Title: Small molecules in wild-type maize starchy endosperm at 20 days after pollination (positive-mode LC-MS)

Starchy endosperm was hand-dissected from frozen maize kernels harvested 20 days after pollination, a stage of active starch and storage-protein (zein) accumulation. These are the wild-type sibling kernels from ears that also carried kernels with endosperm-specific RNAi against pyruvate orthophosphate dikinase (PPDK), an enzyme thought to influence the balance between starch and protein synthesis. Extracts were profiled by reversed-phase LC-MS in positive ion mode.

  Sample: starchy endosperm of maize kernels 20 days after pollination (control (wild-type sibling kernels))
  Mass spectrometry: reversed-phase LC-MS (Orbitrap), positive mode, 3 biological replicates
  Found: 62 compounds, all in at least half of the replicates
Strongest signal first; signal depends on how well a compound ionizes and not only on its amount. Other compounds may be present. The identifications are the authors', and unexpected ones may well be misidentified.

Glutamine; Valine or 5-Aminopentanoic acid or Norvaline; Alanine or Sarcosine; Leucine; Phenylalanine; Proline; Tyrosine; Isoleucine; Betaine; Methionine; Hexose disaccharide; Citric acid; Threonine or Homoserine; 1-Aminocyclopropanecarboxylic acid; Phosphocholine; AMP; D-Malic acid; GABA; Aspartic acid; UMP; Adenine.
Glucosamine or Mannosamine; Citrulline; Hexose; Succinic acid; 2-Aminoadipic acid or N-Methylglutamic acid; LPC 16:0; Hexitol; Uridine; Tryptophan; Pipecolic acid; Adenosine; Picolinic acid; Methylhistidine; N-alpha-Acetyllysine; Raffinose; GMP; 4-Hydroxyphenylglycine; N-Acetylputrescine; Uracil; Hexose 6-phosphate; Phenethylamine.
Uric acid; S-Adenosylmethionine; Pantothenic acid; Hexose phosphate; Hydroxyproline; 4-Guanidinobutanoic acid; 2-Phosphoglyceric acid; Allantoin; LPE 18:1; Cytosine; Quinic acid; Hypoxanthine; Nicotinamide mononucleotide; N-Acetylalanine; Cysteinylglycine; N-Acetylglutamic acid; Ferulic acid; trans-Cinnamic acid; Pentose; Deoxycarnitine.

Free amino acids lead the list, with glutamine, valine, alanine, leucine, phenylalanine and proline near the top, as expected for a tissue drawing in nitrogen to build storage proteins. Many names rest on mass and retention time alone and several entries cannot separate isomers, such as valine from norvaline or the generic hexose and hexose disaccharide.